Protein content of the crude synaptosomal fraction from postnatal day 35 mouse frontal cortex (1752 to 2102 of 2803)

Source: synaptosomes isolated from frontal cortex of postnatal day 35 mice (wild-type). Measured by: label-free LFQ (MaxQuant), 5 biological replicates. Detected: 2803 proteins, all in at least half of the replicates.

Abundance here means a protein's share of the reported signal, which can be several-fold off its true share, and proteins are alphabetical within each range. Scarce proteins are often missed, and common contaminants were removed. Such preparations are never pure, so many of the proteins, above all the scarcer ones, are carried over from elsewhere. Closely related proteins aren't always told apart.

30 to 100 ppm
• Abcb7 – Iron-sulfur clusters transporter ABCB7, mitochondrial
• Abcd3 – ATP-binding cassette sub-family D member 3
• Abce1 – ATP-binding cassette sub-family E member 1
• Acad8 – Isobutyryl-CoA dehydrogenase, mitochondrial
• Ache – Acetylcholinesterase
• Acot11 – Acyl-coenzyme A thioesterase 11
• Acox1 – Peroxisomal acyl-coenzyme A oxidase 1
• Acsl4 – Long-chain-fatty-acid--CoA ligase 4
• Actr10 – Actin-related protein 10
• Adcy2 – Adenylate cyclase type 2
• Adgrb3 – Adhesion G protein-coupled receptor B3
• Adprh – ADP-ribosylhydrolase ARH1
• Adrm1 – Proteasomal ubiquitin receptor ADRM1
• Adsl – Adenylosuccinate lyase
• Agfg2 – Arf-GAP domain and FG repeat-containing protein 2
• Agl – Glycogen debranching enzyme
• Ago2 – Protein argonaute-2
• Ahsg – Alpha-2-HS-glycoprotein
• Aida – Axin interactor, dorsalization-associated protein
• Aimp2 – Aminoacyl tRNA synthase complex-interacting multifunctional protein 2
• Ak2 – Adenylate kinase 2, mitochondrial
• Ap3m1 – AP-3 complex subunit mu-1
• Apba1 – Amyloid-beta A4 precursor protein-binding family A member 1
• Apba2 – Amyloid-beta A4 precursor protein-binding family A member 2
• Arhgap26 – Rho GTPase-activating protein 26
• Arhgap35 – Rho GTPase-activating protein 35
• Arhgap44 – Rho GTPase-activating protein 44
• Arhgef12 – Rho guanine nucleotide exchange factor 12
• Arpc1b – Actin-related protein 2/3 complex subunit 1B
• Aspscr1 – Tether containing UBX domain for GLUT4
• Ass1 – Argininosuccinate synthase
• Astn1 – Astrotactin-1
• Atg3 – Ubiquitin-like-conjugating enzyme ATG3
• Atl2 – Atlastin-2
• Atxn2 – Ataxin-2
• Bcas3 – BCAS3 microtubule associated cell migration factor
• Bcat1 – Branched-chain-amino-acid aminotransferase, cytosolic
• Bcr – Breakpoint cluster region protein
• Begain – Brain-enriched guanylate kinase-associated protein
• Brinp1 – BMP/retinoic acid-inducible neural-specific protein 1
• Bzw1 – eIF5-mimic protein 2
• Cab39 – Calcium-binding protein 39
• Cacna1b – Voltage-dependent N-type calcium channel subunit alpha-1B
• Camk1d – Calcium/calmodulin-dependent protein kinase type 1D
• Camkk1 – Calcium/calmodulin-dependent protein kinase kinase 1
• Cars1 – Cysteine--tRNA ligase, cytoplasmic
• Cbr3 – Carbonyl reductase [NADPH] 3
• Ccdc177 – Coiled-coil domain-containing protein 177
• Ccdc47 – PAT complex subunit CCDC47
• Ccsap – Centriole, cilia and spindle-associated protein
• Cdc42ep4 – Cdc42 effector protein 4
• Cers1 – Ceramide synthase 1
• Ciapin1 – Anamorsin
• Clcn3 – H(+)/Cl(-) exchange transporter 3
• Clstn1 – Calsyntenin-1
• Clvs2/Clvs1 – Clavesin-2
• Cnpy2 – Protein canopy homolog 2
• Cnpy3 – Protein canopy homolog 3
• Cntn4 – Contactin-4
• Coa7 – Cytochrome c oxidase assembly factor 7
• Copa – Coatomer subunit alpha
• Copb1 – Coatomer subunit beta
• Copb2 – Coatomer subunit beta'
• Coro7 – Coronin-7
• Cpne1 – Copine-1
• Crat – Carnitine O-acetyltransferase
• Creld1 – Protein disulfide isomerase Creld1
• Crtac1 – Cartilage acidic protein 1
• Csnk1e – Casein kinase I isoform epsilon
• Cul2 – Cullin-2
• Cyld – Ubiquitin carboxyl-terminal hydrolase CYLD
• Dab2ip – Disabled homolog 2-interacting protein
• Dag1 – Dystroglycan 1
• Dap3 – Small ribosomal subunit protein mS29
• Dcun1d1 – DCN1-like protein 1
• Ddah2 – Putative hydrolase DDAH2
• Denr – Density-regulated protein
• Dgkh – Diacylglycerol kinase eta
• Dgkz – Diacylglycerol kinase zeta
• Dguok – Deoxyguanosine kinase, mitochondrial
• Dhcr7 – 7-dehydrocholesterol reductase
• Dhrs7b – Dehydrogenase/reductase SDR family member 7B
• Dip2b – Disco-interacting protein 2 homolog B
• Dock1 – Dedicator of cytokinesis protein 1
• Dock3 – Dedicator of cytokinesis protein 3
• Ech1 – Delta(3,5)-Delta(2,4)-dienoyl-CoA isomerase, mitochondrial
• Eci1 – Enoyl-CoA delta isomerase 1, mitochondrial
• Efnb2 – Ephrin-B2
• Eif3c – Eukaryotic translation initiation factor 3 subunit C
• Eif3d – Eukaryotic translation initiation factor 3 subunit D
• Eif3e – Eukaryotic translation initiation factor 3 subunit E
• Eif3f – Eukaryotic translation initiation factor 3 subunit F
• Eif3i – Eukaryotic translation initiation factor 3 subunit I
• Eif3j1/Eif3j2 – Eukaryotic translation initiation factor 3 subunit J-A
• Eif3l – Eukaryotic translation initiation factor 3 subunit L
• Elavl4 – ELAV-like protein 4
• Elmo2 – Engulfment and cell motility protein 2
• Emc3 – ER membrane protein complex subunit 3
• Emd – Emerin
• Eml1 – Echinoderm microtubule-associated protein-like 1
• Enpp6 – Glycerophosphocholine cholinephosphodiesterase ENPP6
• Ephx2 – Bifunctional epoxide hydrolase 2
• Epm2aip1 – EPM2A-interacting protein 1
• Ero1a – ERO1-like protein alpha
• Evl – Ena/VASP-like protein
• Exoc3 – Exocyst complex component 3
• Exoc4 – Exocyst complex component 4
• Exoc7 – Exocyst complex component 7
• Fam120c – Constitutive coactivator of PPAR-gamma-like protein 2
• Fam171a2 – Protein FAM171A2
• Fdps – Farnesyl pyrophosphate synthase
• Fermt2 – Fermitin family homolog 2
• Fmn2 – Formin-2
• Fn3k – Fructosamine-3-kinase
• Fn3krp – Ketosamine-3-kinase
• Fsd1 – Fibronectin type III and SPRY domain-containing protein 1
• G6pdx – Glucose-6-phosphate 1-dehydrogenase X
• Gaa – Lysosomal alpha-glucosidase
• Gabra3 – Gamma-aminobutyric acid receptor subunit alpha-3
• Gcat – 2-amino-3-ketobutyrate coenzyme A ligase, mitochondrial
• Gcdh – Glutaryl-CoA dehydrogenase, mitochondrial
• Gfm1 – Elongation factor G, mitochondrial
• Gipc1 – PDZ domain-containing protein GIPC1
• Glrx – Glutaredoxin-1
• Gng4 – Guanine nucleotide-binding protein G(I)/G(S)/G(O) subunit gamma-4
• Gprin3 – G protein-regulated inducer of neurite outgrowth 3
• Gramd1b – Protein Aster-B
• Grin2a – Glutamate receptor ionotropic, NMDA 2A
• Grm7 – Metabotropic glutamate receptor 7
• Guk1 – Guanylate kinase
• Hccs – Holocytochrome c-type synthase
• Hcn1 – Potassium/sodium hyperpolarization-activated cyclic nucleotide-gated channel 1
• Hexa – Beta-hexosaminidase subunit alpha
• Hmgb3 – High mobility group protein B3
• Hmgcl – Hydroxymethylglutaryl-CoA lyase, mitochondrial
• Hmgcs1 – Hydroxymethylglutaryl-CoA synthase, cytoplasmic
• Hnrnpdl – Heterogeneous nuclear ribonucleoprotein D-like
• Homer2 – Homer protein homolog 2
• Hsd17b11 – Estradiol 17-beta-dehydrogenase 11
• Hsd17b8 – (3R)-3-hydroxyacyl-CoA dehydrogenase
• Hsdl2 – Hydroxysteroid dehydrogenase-like protein 2
• Hspa1a/Hspa1b – Heat shock 70 kDa protein 1A
• Htra2 – Serine protease HTRA2, mitochondrial
• Huwe1 – E3 ubiquitin-protein ligase HUWE1
• Iars1 – Isoleucine--tRNA ligase, cytoplasmic
• Iba57 – Iron-sulfur cluster assembly factor IBA57, mitochondrial
• Idi1 – Isopentenyl-diphosphate Delta-isomerase 1
• Ipcef1 – Interactor protein for cytohesin exchange factors 1
• Irgq – Immunity-related GTPase family Q protein
• Iscu – Iron-sulfur cluster assembly enzyme ISCU
• Itfg1 – T-cell immunomodulatory protein
• Itm2b – Integral membrane protein 2B
• Kars1 – Lysine--tRNA ligase
• Katnb1 – Katanin p80 WD40 repeat-containing subunit B1
• Kcnb1 – Potassium voltage-gated channel subfamily B member 1
• Kiaa1671 – Uncharacterized protein KIAA1671
• Kpna3 – Importin subunit alpha-4
• Kpna4 – Importin subunit alpha-3
• Lamp2 – Lysosome-associated membrane glycoprotein 2
• Larp1 – La-related protein 1
• Lgals1 – Galectin-1
• Limd2 – LIM domain-containing protein 2
• Lman1 – Protein ERGIC-53
• Lmtk3 – Serine/threonine-protein kinase LMTK3
• Lpcat4 – Lysophospholipid acyltransferase LPCAT4
• Lpgat1 – Acyl-CoA:lysophosphatidylglycerol acyltransferase 1
• Lrrc73 – Leucine-rich repeat-containing protein 73
• Lrrc8a – Volume-regulated anion channel subunit LRRC8A
• M6pr – Cation-dependent mannose-6-phosphate receptor
• Macrod1 – ADP-ribose glycohydrolase MACROD1
• Map1s – Microtubule-associated protein 1S
• Map7 – Ensconsin
• Map7d1 – MAP7 domain-containing protein 1
• Map7d2 – MAP7 domain-containing protein 2
• Mars1 – Methionine--tRNA ligase, cytoplasmic
• Mast3 – Microtubule-associated serine/threonine-protein kinase 3
• Mat2b – Methionine adenosyltransferase 2 subunit beta
• Mcee – Methylmalonyl-CoA epimerase, mitochondrial
• Mcrip1 – Mapk-regulated corepressor-interacting protein 1
• Mcts1/Mcts2 – Malignant T-cell-amplified sequence 1
• Mical3 – [F-actin]-monooxygenase MICAL3
• Mlip – Muscular LMNA-interacting protein
• Mpp1 – 55 kDa erythrocyte membrane protein
• Mrpl12 – Large ribosomal subunit protein bL12m
• Mrpl3 – Large ribosomal subunit protein uL3m
• Mrpl4 – Large ribosomal subunit protein uL4m
• Mrps22 – Small ribosomal subunit protein mS22
• Mrps27 – Small ribosomal subunit protein mS27
• Mrrf – Ribosome-recycling factor, mitochondrial
• Mtfp1 – Mitochondrial fission process protein 1
• Mtnd1 – NADH-ubiquinone oxidoreductase chain 1
• Mtor – Serine/threonine-protein kinase mTOR
• Mtres1 – Mitochondrial transcription rescue factor 1
• Nckipsd – NCK-interacting protein with SH3 domain
• Ndufaf2 – NADH dehydrogenase [ubiquinone] 1 alpha subcomplex assembly factor 2
• Nisch – Nischarin
• Nit2 – Omega-amidase NIT2
• Nme3 – Nucleoside diphosphate kinase 3
• Nudt2 – Bis(5'-nucleosyl)-tetraphosphatase [asymmetrical]
• Nup188 – Nucleoporin NUP188
• Nutf2 – Nuclear transport factor 2
• Nwd2 – NACHT and WD repeat domain-containing protein 2
• Osbp – Oxysterol-binding protein 1
• Pacsin2 – Protein kinase C and casein kinase substrate in neurons protein 2
• Pak3 – Serine/threonine-protein kinase PAK 3
• Pcbp3 – Poly(rC)-binding protein 3
• Pcdh7 – Protocadherin 7
• Pcdhgc5 – Protocadherin gamma-C5
• Pcyox1l – Prenylcysteine oxidase 1-like
• Pcyt2 – Ethanolamine-phosphate cytidylyltransferase
• Pdap1 – 28 kDa heat- and acid-stable phosphoprotein
• Pdcd5 – Programmed cell death protein 5
• Pde4b – Phosphodiesterase
• Pdk2 – [Pyruvate dehydrogenase (acetyl-transferring)] kinase isozyme 2, mitochondrial
• Pdpk1 – 3-phosphoinositide-dependent protein kinase 1
• Pdpr – Pyruvate dehydrogenase phosphatase regulatory subunit, mitochondrial
• Pex14 – Peroxisomal membrane protein PEX14
• Pfdn2 – Prefoldin subunit 2
• Phaf1 – Phagosome assembly factor 1
• Pitpnc1 – Cytoplasmic phosphatidylinositol transfer protein 1
• Plcl2 – Inactive phospholipase C-like protein 2
• Plppr3 – Phospholipid phosphatase-related protein type 3
• Plxnb1 – Plexin-B1
• Pmpcb – Mitochondrial-processing peptidase subunit beta
• Ppfia2 – Liprin-alpha-2
• Ppil1 – Peptidyl-prolyl cis-trans isomerase-like 1
• Ppm1f – Protein phosphatase 1F
• Ppp1r12c – Protein phosphatase 1 regulatory subunit 12C
• Ppp1r2 – Protein phosphatase inhibitor 2
• Ppp2r5b – Serine/threonine-protein phosphatase 2A 56 kDa regulatory subunit beta isoform
• Ppp6c – Serine/threonine-protein phosphatase 6 catalytic subunit
• Preb – Guanine nucleotide-exchange factor SEC12
• Prickle2 – Prickle-like protein 2
• Prkab2 – 5'-AMP-activated protein kinase subunit beta-2
• Prmt5 – Protein arginine N-methyltransferase 5
• Prps2 – Ribose-phosphate pyrophosphokinase 2
• Prrc2c – Protein PRRC2C
• Prune1 – Exopolyphosphatase PRUNE1
• Psmd8 – 26S proteasome non-ATPase regulatory subunit 8
• Ptk2 – Focal adhesion kinase 1
• Ptpn11 – Tyrosine-protein phosphatase non-receptor type 11
• Pym1 – Partner of Y14 and mago
• Q8C3W1 – Uncharacterized protein C1orf198 homolog
• Rab11fip2 – Rab11 family-interacting protein 2
• Rab15 – Ras-related protein Rab-15
• Rab31 – Ras-related protein Rab-31
• Rab33b – Ras-related protein Rab-33B
• Rab3gap1 – Rab3 GTPase-activating protein catalytic subunit
• Rab3gap2 – Rab3 GTPase-activating protein non-catalytic subunit
• Rab8a – Ras-related protein Rab-8A
• Rabep1 – Rab GTPase-binding effector protein 1
• Rabl6 – Rab-like protein 6
• Ralgapb – Ral GTPase-activating protein subunit beta
• Raph1 – Ras association (RalGDS/AF-6) and pleckstrin homology domains 1
• Rars1 – Arginine--tRNA ligase, cytoplasmic
• Rbm3 – RNA-binding protein 3
• Rbp1 – Retinol-binding protein 1
• Rbx1 – E3 ubiquitin-protein ligase RBX1
• Rdh11 – Retinol dehydrogenase 11
• Rftn2 – Raftlin-2
• Rgs14 – Regulator of G-protein signaling 14
• Rgs20 – Regulator of G-protein signaling 20
• Rnh1 – Ribonuclease inhibitor
• Rnpep – Aminopeptidase B
• Robo2 – Roundabout homolog 2
• Rps15 – Small ribosomal subunit protein uS19
• Rptor – Regulatory-associated protein of mTOR
• Rtn4rl2 – Reticulon-4 receptor-like 2
• RTRAF – RNA transcription, translation and transport factor protein
• Scfd1 – Sec1 family domain-containing protein 1
• Scyl2 – SCY1-like protein 2
• Sdc4 – Syndecan-4
• Sec24c – SEC24 homolog C, COPII coat complex component
• Sema7a – Semaphorin-7A
• Serpina3k – Serine protease inhibitor A3K
• Sez6l2 – Seizure 6-like protein 2
• Sgtb – Small glutamine-rich tetratricopeptide repeat-containing protein beta
• Sh3gl3 – Endophilin-A3
• Shmt2 – Serine hydroxymethyltransferase, mitochondrial
• Slc24a4 – Sodium/potassium/calcium exchanger 4
• Slc25a25 – Mitochondrial adenyl nucleotide antiporter SLC25A25
• Slc27a1 – Long-chain fatty acid transport protein 1
• Slc39a10 – Zinc transporter ZIP10
• Slc39a6 – Zinc transporter ZIP6
• Slc7a8 – Large neutral amino acids transporter small subunit 2
• Slc9a6 – Sodium/hydrogen exchanger 6
• Snap29 – Synaptosomal-associated protein 29
• Snx4 – Sorting nexin-4
• Snx6 – Sorting nexin-6
• Sorbs1 – Sorbin and SH3 domain-containing protein 1
• Sorl1 – Sortilin-related receptor
• Spast – Spastin
• Srsf2 – Serine/arginine-rich splicing factor 2
• Srsf3 – Serine/arginine-rich splicing factor 3
• Stk39 – STE20/SPS1-related proline-alanine-rich protein kinase
• Stx16 – Syntaxin-16
• Stx8 – Syntaxin-8
• Taco1 – Translational activator of cytochrome c oxidase 1
• Taok1 – Serine/threonine-protein kinase TAO1
• Tars1 – Threonine--tRNA ligase 1, cytoplasmic
• Tbl2 – Transducin beta-like protein 2
• Tdrkh – Tudor and KH domain-containing protein
• Tecpr1 – Tectonin beta-propeller repeat-containing protein 1
• Tenm4 – Teneurin-4
• Tiam2 – Rho guanine nucleotide exchange factor TIAM2
• Tjp1 – Tight junction protein 1
• Tm9sf3 – Transmembrane 9 superfamily member 3
• Tm9sf4 – Transmembrane 9 superfamily member 4
• Tmco1 – Calcium load-activated calcium channel
• Tmed2 – Transmembrane emp24 domain-containing protein 2
• Tmem126a – Transmembrane protein 126A
• Tnks1bp1 – 182 kDa tankyrase-1-binding protein
• Tnpo2 – Transportin-2
• Trappc4 – Trafficking protein particle complex subunit 4
• Trappc5 – Trafficking protein particle complex subunit 5
• Trio – Triple functional domain protein
• Trnt1 – CCA tRNA nucleotidyltransferase 1, mitochondrial
• Trp53i11 – Tumor protein p53-inducible protein 11
• Tsc2 – Tuberin
• Tsnax – Translin-associated protein X
• Ttc1 – Tetratricopeptide repeat protein 1
• Tusc3 – Dolichyl-diphosphooligosaccharide--protein glycosyltransferase subunit TUSC3
• Txndc12 – Thioredoxin domain-containing protein 12
• Txndc17 – Thioredoxin domain-containing protein 17
• Txnrd2 – Thioredoxin reductase 2, mitochondrial
• U2af2 – Splicing factor U2AF 65 kDa subunit
• Uba3 – NEDD8-activating enzyme E1 catalytic subunit
• Ube2i – SUMO-conjugating enzyme UBC9
• Ube3a – Ubiquitin-protein ligase E3A
• Ubqln1 – Ubiquilin-1
• Ubxn1 – UBX domain-containing protein 1
• Uchl5 – Ubiquitin carboxyl-terminal hydrolase isozyme L5
• Ufc1 – Ubiquitin-fold modifier-conjugating enzyme 1
• Vac14 – Protein VAC14 homolog
• Vamp4 – Vesicle-associated membrane protein 4
• Vasp – Vasodilator-stimulated phosphoprotein
• Vcpip1 – Deubiquitinating protein VCPIP1
• Vps16 – Vacuolar protein sorting-associated protein 16 homolog
• Vps45 – Vacuolar protein sorting-associated protein 45
• Vps50 – Syndetin
• Vps53 – Vacuolar protein sorting-associated protein 53 homolog
• Wasf3 – Actin-binding protein WASF3
• Washc2 – WASH complex subunit 2
• Wfs1 – Wolframin
• Wipf3 – WAS/WASL-interacting protein family member 3
• Wipi2 – WD repeat domain phosphoinositide-interacting protein 2
• Xpo1 – Exportin-1
• Xpo7 – Exportin-7
• Yes1 – Tyrosine-protein kinase Yes
• Yif1b – Protein YIF1B
• Zyx – Zyxin